**ENSRNOG00000066431 (Ig-like domain-containing protein), Rattus norvegicus**

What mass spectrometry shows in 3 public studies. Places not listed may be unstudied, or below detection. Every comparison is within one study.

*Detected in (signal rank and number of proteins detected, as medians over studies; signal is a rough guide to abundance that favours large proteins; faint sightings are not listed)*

bronchoalveolar lavage fluid — rank 170 of 470 (1 study)
cochlea — rank 870 of 2000 (1 study)

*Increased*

3 h after oleic acid vs before treatment — lung tissue of rats — 21-fold (n=3)
6 h after oleic acid vs before treatment — lung tissue of rats — 11-fold (n=3)